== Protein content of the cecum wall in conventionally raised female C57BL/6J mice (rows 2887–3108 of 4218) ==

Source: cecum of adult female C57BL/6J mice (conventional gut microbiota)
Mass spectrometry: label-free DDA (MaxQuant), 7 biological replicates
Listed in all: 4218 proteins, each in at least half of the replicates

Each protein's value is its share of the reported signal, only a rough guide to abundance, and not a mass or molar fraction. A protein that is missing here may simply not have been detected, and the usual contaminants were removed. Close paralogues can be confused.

Nop2 (28S rRNA (cytosine-C(5))-methyltransferase): 8.2 ppm; Pigt (GPI-anchor transamidase component PIGT): 8.2 ppm; Myl4 (Myosin light chain 4): 8.2 ppm; Hspa14 (Heat shock 70 kDa protein 14): 8.2 ppm; Trip12 (E3 ubiquitin-protein ligase TRIP12): 8.2 ppm; Rad21 (Double-strand-break repair protein rad21 homolog): 8.2 ppm; Brox (BRO1 domain-containing protein BROX): 8.2 ppm; Kpna1 (Importin subunit alpha-5): 8.1 ppm; Mrpl49 (Large ribosomal subunit protein mL49): 8.1 ppm; Tor1aip1 (Torsin-1A-interacting protein 1): 8.1 ppm; Cwc15 (Spliceosome-associated protein CWC15 homolog): 8.1 ppm; Ncoa5 (Nuclear receptor coactivator 5): 8.1 ppm; Eif2b2 (Translation initiation factor eIF2B subunit beta): 8.1 ppm; Serpinf1 (Pigment epithelium-derived factor): 8.1 ppm; Ugt2b17 (UDP-glucuronosyltransferase 2B17): 8.1 ppm; Eef1a2 (Elongation factor 1-alpha 2): 8.1 ppm; Nrbp1 (Nuclear receptor-binding protein): 8.1 ppm; Uprt (Uracil phosphoribosyltransferase homolog): 8.1 ppm; Sirt5 (NAD-dependent protein deacylase sirtuin-5, mitochondrial): 8.1 ppm; Ampd3 (AMP deaminase 3): 8.1 ppm; Auh (Methylglutaconyl-CoA hydratase, mitochondrial): 8.1 ppm; Aaas (Aladin): 8.1 ppm.
Ngly1 (Peptide-N(4)-(N-acetyl-beta-glucosaminyl)asparagine amidase): 8 ppm; Txnip (Thioredoxin-interacting protein): 8 ppm; Supt4h1b/Supt4h1a (Transcription elongation factor SPT4-B): 8 ppm; Rpa2 (Replication protein A 32 kDa subunit): 8 ppm; Araf (Serine/threonine-protein kinase A-Raf): 8 ppm; Frmd8 (FERM domain-containing protein 8): 8 ppm; Clpx (ATP-dependent clpX-like chaperone, mitochondrial): 8 ppm; Cpd (Carboxypeptidase D): 8 ppm; Atp6v1d (V-type proton ATPase subunit D): 8 ppm; Sccpdh (Saccharopine dehydrogenase-like oxidoreductase): 8 ppm; Lyrm4 (LYR motif-containing protein 4): 8 ppm; Mrpl17 (Large ribosomal subunit protein bL17m): 7.9 ppm; Tmem236 (Transmembrane protein 236): 7.9 ppm; Triap1 (TP53-regulated inhibitor of apoptosis 1): 7.9 ppm; C4b (Complement C4-B): 7.9 ppm; Nup133 (Nuclear pore complex protein Nup133): 7.9 ppm; Sun1 (SUN domain-containing protein 1): 7.9 ppm; Fyco1 (FYVE and coiled-coil domain-containing protein 1): 7.9 ppm; Flad1 (FAD synthase): 7.8 ppm; Fkbp15 (FK506-binding protein 15): 7.8 ppm; Pcyt2 (Ethanolamine-phosphate cytidylyltransferase): 7.8 ppm; Gcsh (Glycine cleavage system H protein, mitochondrial): 7.8 ppm.
Ubr2 (E3 ubiquitin-protein ligase UBR2): 7.8 ppm; Tsg101 (Tumor susceptibility gene 101 protein): 7.8 ppm; Nudt14 (Uridine diphosphate glucose pyrophosphatase NUDT14): 7.8 ppm; Echdc1 (Ethylmalonyl-CoA decarboxylase): 7.8 ppm; Ubxn6 (UBX domain-containing protein 6): 7.7 ppm; Srsf10 (Serine/arginine-rich splicing factor 10): 7.7 ppm; Nudt16 (U8 snoRNA-decapping enzyme): 7.7 ppm; Ssu72 (RNA polymerase II subunit A C-terminal domain phosphatase SSU72): 7.7 ppm; Nts (Neurotensin/neuromedin N): 7.7 ppm; Dtd1 (D-aminoacyl-tRNA deacylase 1): 7.7 ppm; Mindy1 (Ubiquitin carboxyl-terminal hydrolase MINDY-1): 7.7 ppm; Birc6 (Dual E2 ubiquitin-conjugating enzyme/E3 ubiquitin-protein ligase BIRC6): 7.7 ppm; Yme1l1 (ATP-dependent zinc metalloprotease YME1L1): 7.7 ppm; Inhca (Inhibitor of carbonic anhydrase): 7.7 ppm; Nisch (Nischarin): 7.7 ppm; Vac14 (Protein VAC14 homolog): 7.7 ppm; Ubtf (Nucleolar transcription factor 1): 7.6 ppm; Mtfr1l (Mitochondrial fission regulator 1-like): 7.6 ppm; Bzw2 (eIF5-mimic protein 1): 7.6 ppm; Thumpd1 (THUMP domain-containing protein 1): 7.6 ppm; Gatd1 (Glutamine amidotransferase-like class 1 domain-containing protein 1): 7.6 ppm; Rpa3 (Replication protein A 14 kDa subunit): 7.6 ppm.
Ctnnbl1 (Beta-catenin-like protein 1): 7.6 ppm; Colgalt1 (Procollagen galactosyltransferase 1): 7.6 ppm; Lancl1 (Glutathione S-transferase LANCL1): 7.6 ppm; Fam177a1 (Protein FAM177A1): 7.5 ppm; Ldlr (Low-density lipoprotein receptor): 7.5 ppm; C1galt1c1 (C1GALT1-specific chaperone 1): 7.5 ppm; Tbl2 (Transducin beta-like protein 2): 7.5 ppm; Arfgap2 (ADP-ribosylation factor GTPase-activating protein 2): 7.5 ppm; Vat1l (Synaptic vesicle membrane protein VAT-1 homolog-like): 7.5 ppm; Mfap1 (Microfibrillar-associated protein 1): 7.4 ppm; Fmo1 (Flavin-containing monooxygenase 1): 7.4 ppm; Sdcbp (Syntenin-1): 7.4 ppm; Rhot1 (Mitochondrial Rho GTPase 1): 7.4 ppm; Clip1 (CAP-Gly domain-containing linker protein 1): 7.4 ppm; Golga3 (Golgin subfamily A member 3): 7.4 ppm; Fetub (Fetuin-B): 7.4 ppm; Coa6 (Cytochrome c oxidase assembly factor 6 homolog): 7.3 ppm; Rab35 (Ras-related protein Rab-35): 7.3 ppm; Vbp1 (Prefoldin subunit 3): 7.3 ppm; Bckdk (Branched-chain alpha-ketoacid dehydrogenase kinase): 7.3 ppm; Fbln2 (Fibulin-2): 7.3 ppm; Parp9 (Protein mono-ADP-ribosyltransferase PARP9): 7.3 ppm.
Cul2 (Cullin-2): 7.3 ppm; Plvap (Plasmalemma vesicle-associated protein): 7.3 ppm; Mrpl53 (Large ribosomal subunit protein mL53): 7.3 ppm; Ripk3 (Receptor-interacting serine/threonine-protein kinase 3): 7.2 ppm; Elovl1 (Very long chain fatty acid elongase 1): 7.2 ppm; Zbtb8os (Protein archease): 7.2 ppm; Hs1bp3 (HCLS1-binding protein 3): 7.2 ppm; Irf3 (Interferon regulatory factor 3): 7.2 ppm; Ncam1 (Neural cell adhesion molecule 1): 7.2 ppm; Inpp1 (Inositol polyphosphate 1-phosphatase): 7.2 ppm; Akap13 (A-kinase anchor protein 13): 7.2 ppm; Dmpk (Myotonin-protein kinase): 7.1 ppm; Atxn2 (Ataxin-2): 7.1 ppm; Csnk1d (Casein kinase I isoform delta): 7.1 ppm; Pmfbp1 (Polyamine-modulated factor 1-binding protein 1): 7.1 ppm; Szrd1 (SUZ RNA-binding domain-containing): 7.1 ppm; Cdc42bpg (Serine/threonine-protein kinase MRCK gamma): 7.1 ppm; Hspb8 (Heat shock protein beta-8): 7.1 ppm; Uqcc2 (Ubiquinol-cytochrome c reductase complex assembly factor 2): 7.1 ppm; Scly (Selenocysteine lyase): 7.1 ppm; Dr1 (Protein Dr1): 7.1 ppm; Supv3l1 (ATP-dependent RNA helicase SUPV3L1, mitochondrial): 7.1 ppm.
Snx18 (Sorting nexin-18): 7.1 ppm; Mia2 (Melanoma inhibitory activity protein 2): 7.1 ppm; Mrps28 (Small ribosomal subunit protein bS1m): 7 ppm; Synpo (Synaptopodin): 7 ppm; Abcb7 (Iron-sulfur clusters transporter ABCB7, mitochondrial): 7 ppm; Mrpl47 (Large ribosomal subunit protein uL29m): 7 ppm; Tax1bp1 (Tax1-binding protein 1 homolog): 7 ppm; Polr2a (DNA-directed RNA polymerase II subunit RPB1): 7 ppm; Lyplal1 (Lysophospholipase-like protein 1): 7 ppm; Rp2 (Protein XRP2): 7 ppm; Tnpo2 (Transportin-2): 7 ppm; Cog3 (Conserved oligomeric Golgi complex subunit 3): 7 ppm; Fnta (Protein farnesyltransferase/geranylgeranyltransferase type-1 subunit alpha): 7 ppm; Chmp2a (Charged multivesicular body protein 2a): 7 ppm; Agfg2 (Arf-GAP domain and FG repeat-containing protein 2): 6.9 ppm; Cd82 (CD82 antigen): 6.9 ppm; Srsf9 (Serine/arginine-rich splicing factor 9): 6.9 ppm; Nme3 (Nucleoside diphosphate kinase 3): 6.9 ppm; Inpp5j (Phosphatidylinositol 4,5-bisphosphate 5-phosphatase A): 6.9 ppm; Mrps11 (Small ribosomal subunit protein uS11m): 6.9 ppm; Gng2 (Guanine nucleotide-binding protein G(I)/G(S)/G(O) subunit gamma-2): 6.9 ppm; Tm9sf1 (Transmembrane 9 superfamily member 1): 6.9 ppm.
Dtd2 (D-aminoacyl-tRNA deacylase 2): 6.9 ppm; Derl1 (Derlin-1): 6.8 ppm; Enah (Protein enabled homolog): 6.8 ppm; Tmco1 (Calcium load-activated calcium channel): 6.8 ppm; Sphk2 (Sphingosine kinase 2): 6.8 ppm; Rnase4 (Ribonuclease 4): 6.8 ppm; Tra2a (Transformer-2 protein homolog alpha): 6.8 ppm; Timm10 (Mitochondrial import inner membrane translocase subunit Tim10): 6.8 ppm; Pisd (Phosphatidylserine decarboxylase proenzyme, mitochondrial): 6.8 ppm; Epdr1 (Mammalian ependymin-related protein 1): 6.8 ppm; Dysf (Dysferlin): 6.8 ppm; Bad (Bcl2-associated agonist of cell death): 6.7 ppm; Smpd2 (Sphingomyelin phosphodiesterase 2): 6.7 ppm; Fermt1 (Fermitin family homolog 1): 6.7 ppm; Oga (Protein O-GlcNAcase): 6.7 ppm; Gipc1 (PDZ domain-containing protein GIPC1): 6.7 ppm; Triobp (TRIO and F-actin-binding protein): 6.6 ppm; Grcc10 (Protein C10): 6.6 ppm; Rbp2 (Retinol-binding protein 2): 6.6 ppm; Mtnd4 (NADH-ubiquinone oxidoreductase chain 4): 6.6 ppm; Ppp3r1 (Calcineurin subunit B type 1): 6.6 ppm; Mrpl11 (Large ribosomal subunit protein uL11m): 6.6 ppm.
Plekhf2 (Pleckstrin homology domain-containing family F member 2): 6.6 ppm; Tpmt (Thiopurine S-methyltransferase): 6.6 ppm; Rbp1 (Retinol-binding protein 1): 6.6 ppm; Grsf1 (G-rich sequence factor 1): 6.6 ppm; Son (Protein SON): 6.6 ppm; Dnajb6 (DnaJ homolog subfamily B member 6): 6.6 ppm; Stk25 (Serine/threonine-protein kinase 25): 6.6 ppm; Trappc5 (Trafficking protein particle complex subunit 5): 6.5 ppm; Irf6 (Interferon regulatory factor 6): 6.5 ppm; Cirbp (Cold-inducible RNA-binding protein): 6.5 ppm; Chlsn (Cholesin): 6.5 ppm; Ptbp2 (Polypyrimidine tract-binding protein 2): 6.5 ppm; Nucb2 (Nucleobindin-2): 6.5 ppm; Mrto4 (mRNA turnover protein 4 homolog): 6.5 ppm; Nck2 (Cytoplasmic protein NCK2): 6.4 ppm; Atg5 (Autophagy protein 5): 6.4 ppm; Tom1l1 (TOM1-like protein 1): 6.4 ppm; Fa2h (Fatty acid 2-hydroxylase): 6.4 ppm; Ppp1r14b (Protein phosphatase 1 regulatory subunit 14B): 6.4 ppm; Cert1 (Ceramide transfer protein): 6.4 ppm; Heatr5b (HEAT repeat-containing protein 5B): 6.4 ppm; Exoc1 (Exocyst complex component 1): 6.4 ppm.
Gal (Galanin peptides): 6.4 ppm; Lsm4 (U6 snRNA-associated Sm-like protein LSm4): 6.4 ppm; Mbnl2 (Muscleblind-like protein 2): 6.4 ppm; Lsm7 (U6 snRNA-associated Sm-like protein LSm7): 6.3 ppm; Nup54 (Nuclear pore complex protein Nup54): 6.3 ppm; Rdh13 (Retinol dehydrogenase 13): 6.3 ppm; Plekha7 (Pleckstrin homology domain-containing family A member 7): 6.3 ppm; Dock1 (Dedicator of cytokinesis protein 1): 6.3 ppm; Srpk1 (SRSF protein kinase 1): 6.3 ppm; Srsf6 (Serine/arginine-rich splicing factor 6): 6.3 ppm; Cryab (Alpha-crystallin B chain): 6.3 ppm; Nt5c3b (7-methylguanosine phosphate-specific 5'-nucleotidase): 6.3 ppm; Coq7 (NADPH-dependent 3-demethoxyubiquinone 3-hydroxylase, mitochondrial): 6.3 ppm; Dnm3 (Dynamin-3): 6.3 ppm; Map1a (Microtubule-associated protein 1A): 6.3 ppm; Ca8 (Carbonic anhydrase-related protein): 6.3 ppm; Tacc2 (Transforming acidic coiled-coil-containing protein 2): 6.3 ppm; Nup214 (Nuclear pore complex protein Nup214): 6.3 ppm; Asrgl1 (Isoaspartyl peptidase/L-asparaginase): 6.2 ppm; Dguok (Deoxyguanosine kinase, mitochondrial): 6.2 ppm; Crot (Peroxisomal carnitine O-octanoyltransferase): 6.2 ppm; Epb41l4b (Band 4.1-like protein 4B): 6.2 ppm.
Nup88 (Nuclear pore complex protein Nup88): 6.2 ppm; Paox (Peroxisomal N(1)-acetyl-spermine/spermidine oxidase): 6.2 ppm; Cpsf2 (Cleavage and polyadenylation specificity factor subunit 2): 6.2 ppm; Ubqln4 (Ubiquilin-4): 6.2 ppm; Clcn2 (Chloride channel protein 2): 6.1 ppm; Ubl4a (Ubiquitin-like protein 4A): 6.1 ppm; Fadd (FAS-associated death domain protein): 6.1 ppm; Arhgap5 (Rho GTPase-activating protein 5): 6.1 ppm; Myef2 (Myelin expression factor 2): 6.1 ppm; Cog5 (Conserved oligomeric Golgi complex subunit 5): 6.1 ppm; Zfpl1 (Zinc finger protein-like 1): 6.1 ppm; Poldip2 (Polymerase delta-interacting protein 2): 6.1 ppm; U2surp (U2 snRNP-associated SURP motif-containing protein): 6.1 ppm; Syn1 (Synapsin-1): 6 ppm; Wdr82 (WD repeat-containing protein 82): 6 ppm; Dpf2 (Zinc finger protein ubi-d4): 6 ppm; Gtf2f1 (General transcription factor IIF subunit 1): 6 ppm; Sp1 (Transcription factor Sp1): 6 ppm; Cib1 (Calcium and integrin-binding protein 1): 6 ppm; Cyp4f14 (Leukotriene-B4 omega-hydroxylase 3): 6 ppm; Art3 (Ecto-ADP-ribosyltransferase 3): 6 ppm; Kdm1a (Lysine-specific histone demethylase 1A): 6 ppm.
Mrps21 (Small ribosomal subunit protein bS21m): 6 ppm; Adgrg7 (Adhesion G-protein coupled receptor G7): 6 ppm.